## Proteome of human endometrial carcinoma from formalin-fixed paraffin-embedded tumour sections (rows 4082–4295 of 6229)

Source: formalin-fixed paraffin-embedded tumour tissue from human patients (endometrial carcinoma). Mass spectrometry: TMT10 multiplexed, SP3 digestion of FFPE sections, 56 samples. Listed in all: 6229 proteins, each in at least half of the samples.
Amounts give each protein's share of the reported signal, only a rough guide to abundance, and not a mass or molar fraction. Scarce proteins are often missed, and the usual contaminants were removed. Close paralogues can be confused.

| Gene name | Name | Share (ppm) |
| --- | --- | --- |
| EPHB3 | Ephrin type-B receptor 3 | 32 |
| UQCRQ | Cytochrome b-c1 complex subunit 8 | 32 |
| NDUFA12 | NADH dehydrogenase [ubiquinone] 1 alpha subcomplex subunit 12 | 32 |
| SRCAP | Helicase SRCAP | 32 |
| STK38L | Serine/threonine-protein kinase 38-like | 32 |
| ALG1 | Chitobiosyldiphosphodolichol beta-mannosyltransferase | 32 |
| CPA3 | Mast cell carboxypeptidase A | 32 |
| C2orf49 | Ashwin | 32 |
| DVL3 | Segment polarity protein dishevelled homolog DVL-3 | 32 |
| GHDC | GH3 domain-containing protein | 32 |
| FMNL2 | Formin-like protein 2 | 32 |
| LMAN2L | VIP36-like protein | 32 |
| RNF113A | E3 ubiquitin-protein ligase RNF113A | 32 |
| NUP43 | Nucleoporin Nup43 | 32 |
| ARFIP2 | Arfaptin-2 | 32 |
| HRAS | GTPase HRas | 32 |
| CAAP1 | Caspase activity and apoptosis inhibitor 1 | 32 |
| MFAP4 | Microfibril-associated glycoprotein 4 | 32 |
| KDM5C | Lysine-specific demethylase 5C | 32 |
| CFL2 | Cofilin-2 | 32 |
| IBA57 | Iron-sulfur cluster assembly factor IBA57, mitochondrial | 32 |
| RRP15 | RRP15-like protein | 32 |
| CHP1 | Calcineurin B homologous protein 1 | 32 |
| NDUFV3 | NADH dehydrogenase [ubiquinone] flavoprotein 3, mitochondrial | 32 |
| CDK5 | Cyclin-dependent kinase 5 | 32 |
| MGA | MAX gene-associated protein | 32 |
| TMEM115 | Transmembrane protein 115 | 32 |
| ITGA7 | Integrin alpha-7 | 32 |
| UBQLN4 | Ubiquilin-4 | 32 |
| CPVL | Probable serine carboxypeptidase CPVL | 32 |
| TRIP13 | Pachytene checkpoint protein 2 homolog | 32 |
| RSBN1 | Lysine-specific demethylase 9 | 32 |
| NIFK | MKI67 FHA domain-interacting nucleolar phosphoprotein | 32 |
| MRPL30 | Large ribosomal subunit protein uL30m | 32 |
| TEP1 | Telomerase protein component 1 | 32 |
| SYVN1 | E3 ubiquitin-protein ligase synoviolin | 32 |
| RBM45 | RNA-binding protein 45 | 32 |
| CHCHD2 | Coiled-coil-helix-coiled-coil-helix domain-containing protein 2 | 32 |
| BSPRY | B box and SPRY domain-containing protein | 32 |
| WBP2 | WW domain-binding protein 2 | 32 |
| ZNF280C | Zinc finger protein 280C | 32 |
| PNPLA8 | Calcium-independent phospholipase A2-gamma | 32 |
| MGAT1 | Alpha-1,3-mannosyl-glycoprotein 2-beta-N-acetylglucosaminyltransferase | 32 |
| SSNA1 | Microtubule nucleation factor SSNA1 | 32 |
| CBX8 | Chromobox protein homolog 8 | 32 |
| GGA1 | ADP-ribosylation factor-binding protein GGA1 | 32 |
| PDE5A | cGMP-specific 3',5'-cyclic phosphodiesterase | 32 |
| BRIX1 | Ribosome biogenesis protein BRX1 homolog | 32 |
| RIPOR1 | Rho family-interacting cell polarization regulator 1 | 32 |
| NARS2 | Asparaginyl-tRNA synthetase | 32 |
| NEPRO | Nucleolus and neural progenitor protein | 31 |
| HSPB8 | Heat shock protein beta-8 | 31 |
| MAP2K4 | Dual specificity mitogen-activated protein kinase kinase 4 | 31 |
| NCF4 | Neutrophil cytosol factor 4 | 31 |
| MRPL47 | Large ribosomal subunit protein uL29m | 31 |
| ERI3 | ERI1 exoribonuclease 3 | 31 |
| CRISP3 | Cysteine-rich secretory protein 3 | 31 |
| NOB1 | RNA-binding protein NOB1 | 31 |
| ADA | Adenosine deaminase | 31 |
| SHROOM2 | Protein Shroom2 | 31 |
| MMTAG2 | Multiple myeloma tumor-associated protein 2 | 31 |
| UBE2D1 | Ubiquitin-conjugating enzyme E2 D1 | 31 |
| LCLAT1 | Lysocardiolipin acyltransferase 1 | 31 |
| ZNF618 | Zinc finger protein 618 | 31 |
| PTRHD1 | Putative peptidyl-tRNA hydrolase PTRHD1 | 31 |
| C1orf174 | UPF0688 protein C1orf174 | 31 |
| HSD11B2 | 11-beta-hydroxysteroid dehydrogenase type 2 | 31 |
| TBC1D22A | TBC1 domain family member 22A | 31 |
| SEC14L2 | SEC14-like protein 2 | 31 |
| THBS3 | Thrombospondin-3 | 31 |
| COL8A1 | Collagen alpha-1(VIII) chain | 31 |
| RASA4B | Ras GTPase-activating protein 4B | 31 |
| STK3 | Serine/threonine-protein kinase 3 | 31 |
| GET4 | Golgi to ER traffic protein 4 homolog | 31 |
| ANTXR1 | Anthrax toxin receptor 1 | 31 |
| DOP1B | Protein DOP1B | 31 |
| BRD8 | Bromodomain-containing protein 8 | 31 |
| PGLYRP2 | N-acetylmuramoyl-L-alanine amidase | 31 |
| PRAF2 | PRA1 family protein 2 | 31 |
| GPSM1 | G-protein-signaling modulator 1 | 31 |
| IGFBP5 | Insulin-like growth factor-binding protein 5 | 31 |
| TOM1L1 | TOM1-like protein 1 | 31 |
| KNOP1 | Lysine-rich nucleolar protein 1 | 31 |
| SRGAP2 | SLIT-ROBO Rho GTPase-activating protein 2 | 31 |
| TMEM119 | Transmembrane protein 119 | 31 |
| APOBR | Apolipoprotein B receptor | 31 |
| TP53BP2 | Apoptosis-stimulating of p53 protein 2 | 31 |
| ATG12 | Ubiquitin-like protein ATG12 | 31 |
| IGHV3-30-5 | Immunoglobulin heavy variable 3-30-5 | 31 |
| ETV6 | Transcription factor ETV6 | 31 |
| NDUFB6 | NADH dehydrogenase [ubiquinone] 1 beta subcomplex subunit 6 | 31 |
| DHX37 | Probable ATP-dependent RNA helicase DHX37 | 31 |
| FBXO6 | F-box only protein 6 | 31 |
| TTC39B | Tetratricopeptide repeat protein 39B | 31 |
| SPG11 | Spatacsin | 31 |
| FOCAD | Focadhesin | 31 |
| MRPL53 | Large ribosomal subunit protein mL53 | 31 |
| PTPRG | Receptor-type tyrosine-protein phosphatase gamma | 31 |
| MRGPRF | Mas-related G-protein coupled receptor member F | 31 |
| HSPBP1 | Hsp70-binding protein 1 | 31 |
| LRCH3 | DISP complex protein LRCH3 | 31 |
| SPTLC2 | Serine palmitoyltransferase 2 | 31 |
| MAPK13 | Mitogen-activated protein kinase 13 | 31 |
| RAP1GAP | Rap1 GTPase-activating protein 1 | 31 |
| MRPL4 | Large ribosomal subunit protein uL4m | 31 |
| HOMER3 | Homer protein homolog 3 | 31 |
| CPB2 | Carboxypeptidase B2 | 31 |
| CEACAM5 | Cell adhesion molecule CEACAM5 | 31 |
| PIP5K1C | Phosphatidylinositol 4-phosphate 5-kinase type-1 gamma | 31 |
| INPP5A | Inositol polyphosphate-5-phosphatase A | 31 |
| CAMLG | Guided entry of tail-anchored proteins factor CAMLG | 31 |
| CCN2 | CCN family member 2 | 30 |
| TMC4 | Voltage-gated chloride channel TMC4 | 30 |
| SLC4A1 | Band 3 anion transport protein | 30 |
| CTCF | Transcriptional repressor CTCF | 30 |
| ACE | Angiotensin-converting enzyme | 30 |
| TUT7 | Terminal uridylyltransferase 7 | 30 |
| ASAP1 | Arf-GAP with SH3 domain, ANK repeat and PH domain-containing protein 1 | 30 |
| AAMDC | Mth938 domain-containing protein | 30 |
| NLRX1 | NLR family member X1 | 30 |
| MTUS1 | Microtubule-associated tumor suppressor 1 | 30 |
| CEP162 | Centrosomal protein of 162 kDa | 30 |
| TDRD3 | Tudor domain-containing protein 3 | 30 |
| ATPAF1 | ATP synthase mitochondrial F1 complex assembly factor 1 | 30 |
| SURF1 | Surfeit locus protein 1 | 30 |
| RAB32 | Ras-related protein Rab-32 | 30 |
| PUS7 | Pseudouridylate synthase 7 homolog | 30 |
| NDUFB3 | NADH dehydrogenase [ubiquinone] 1 beta subcomplex subunit 3 | 30 |
| PHYHIPL | Phytanoyl-CoA hydroxylase-interacting protein-like | 30 |
| SMAD2 | Mothers against decapentaplegic homolog 2 | 30 |
| FBXL8 | F-box/LRR-repeat protein 8 | 30 |
| GUCY1B1 | Guanylate cyclase soluble subunit beta-1 | 30 |
| L3MBTL3 | Lethal(3)malignant brain tumor-like protein 3 | 30 |
| SLC4A7 | Sodium bicarbonate cotransporter 3 | 30 |
| MTSS2 | Protein MTSS 2 | 30 |
| MED14 | Mediator of RNA polymerase II transcription subunit 14 | 30 |
| NCOA2 | Nuclear receptor coactivator 2 | 30 |
| UTP11 | Probable U3 small nucleolar RNA-associated protein 11 | 30 |
| PUM2 | Pumilio homolog 2 | 30 |
| KAT7 | Histone acetyltransferase KAT7 | 30 |
| LRSAM1 | E3 ubiquitin-protein ligase LRSAM1 | 30 |
| NUDT4B | Diphosphoinositol polyphosphate phosphohydrolase NUDT4B | 30 |
| TMEM132A | Transmembrane protein 132A | 30 |
| CYBA | Cytochrome b-245 light chain | 30 |
| CBR4 | 3-oxoacyl-[acyl-carrier-protein] reductase | 30 |
| FKBP2 | Peptidyl-prolyl cis-trans isomerase FKBP2 | 30 |
| NFATC4 | Nuclear factor of activated T-cells, cytoplasmic 4 | 30 |
| PRPH | Peripherin | 30 |
| SEMA4B | Semaphorin-4B | 30 |
| HMCES | Abasic site processing protein HMCES | 30 |
| NDUFA5 | NADH dehydrogenase [ubiquinone] 1 alpha subcomplex subunit 5 | 30 |
| COG3 | Conserved oligomeric Golgi complex subunit 3 | 30 |
| CHST14 | Carbohydrate sulfotransferase 14 | 30 |
| TPMT | Thiopurine S-methyltransferase | 30 |
| COL4A6 | Collagen alpha-6(IV) chain | 30 |
| CENPE | Centromere-associated protein E | 30 |
| NMRAL1 | NmrA-like family domain-containing protein 1 | 30 |
| SRM | Spermidine synthase | 30 |
| AFG2A | ATPase family gene 2 protein homolog A | 30 |
| AFF4 | AF4/FMR2 family member 4 | 30 |
| REXO4 | RNA exonuclease 4 | 30 |
| IQCD | Dynein regulatory complex protein 10 | 30 |
| GPRIN3 | G protein-regulated inducer of neurite outgrowth 3 | 30 |
| CUL7 | Cullin-7 | 30 |
| TCF25 | Ribosome quality control complex subunit TCF25 | 29 |
| ERCC5 | DNA excision repair protein ERCC-5 | 29 |
| DOCK6 | Dedicator of cytokinesis protein 6 | 29 |
| UTP15 | U3 small nucleolar RNA-associated protein 15 homolog | 29 |
| PRKAR2B | cAMP-dependent protein kinase type II-beta regulatory subunit | 29 |
| TPBG | Trophoblast glycoprotein | 29 |
| POM121 | Nuclear envelope pore membrane protein POM 121 | 29 |
| ZFP36L1 | mRNA decay activator protein ZFP36L1 | 29 |
| MFGE8 | Lactadherin | 29 |
| LYRM2 | LYR motif-containing protein 2 | 29 |
| SDCBP | Syntenin-1 | 29 |
| MROH1 | Maestro heat-like repeat-containing protein family member 1 | 29 |
| PPT1 | Palmitoyl-protein thioesterase 1 | 29 |
| N4BP1 | NEDD4-binding protein 1 | 29 |
| SLU7 | Pre-mRNA-splicing factor SLU7 | 29 |
| RAB28 | Ras-related protein Rab-28 | 29 |
| EIF2B1 | Translation initiation factor eIF2B subunit alpha | 29 |
| LRWD1 | Leucine-rich repeat and WD repeat-containing protein 1 | 29 |
| DCLK1 | Serine/threonine-protein kinase DCLK1 | 29 |
| IMPACT | Protein IMPACT | 29 |
| MAFF | Transcription factor MafF | 29 |
| ARRB1 | Beta-arrestin-1 | 29 |
| MAIP1 | m-AAA protease-interacting protein 1, mitochondrial | 29 |
| AAR2 | Protein AAR2 homolog | 29 |
| PIP4K2C | Phosphatidylinositol 5-phosphate 4-kinase type-2 gamma | 29 |
| TECR | Very-long-chain enoyl-CoA reductase | 29 |
| PNO1 | RNA-binding protein PNO1 | 29 |
| AZU1 | Azurocidin | 29 |
| CYP4X1 | Cytochrome P450 4X1 | 29 |
| NCAPD2 | Condensin complex subunit 1 | 29 |
| HABP2 | Factor VII-activating protease | 29 |
| MEAK7 | MTOR-associated protein MEAK7 | 29 |
| ZGPAT | Zinc finger CCCH-type with G patch domain-containing protein | 29 |
| FOXK2 | Forkhead box protein K2 | 29 |
| IGHV4-4 | Immunoglobulin heavy variable 4-4 | 29 |
| ARMC8 | Armadillo repeat-containing protein 8 | 29 |
| CDC23 | Cell division cycle protein 23 homolog | 29 |
| RCL1 | RNA 3'-terminal phosphate cyclase-like protein | 29 |
| NCOA1 | Nuclear receptor coactivator 1 | 29 |
| GALNT13 | Polypeptide N-acetylgalactosaminyltransferase 13 | 29 |
| FCER1G | High affinity immunoglobulin epsilon receptor subunit gamma | 29 |
| NUP62 | Nuclear pore glycoprotein p62 | 29 |
| XRCC4 | DNA repair protein XRCC4 | 29 |
| DTNA | Dystrobrevin alpha | 29 |
| PON2 | Serum paraoxonase/arylesterase 2 | 29 |
| ATP9A | Probable phospholipid-transporting ATPase IIA | 29 |
| CLP1 | Polyribonucleotide 5'-hydroxyl-kinase Clp1 | 29 |
| POLR2M | DNA-directed RNA polymerase II subunit GRINL1A | 29 |
| FBXO38 | F-box only protein 38 | 28 |
| MARF1 | Meiosis regulator and mRNA stability factor 1 | 28 |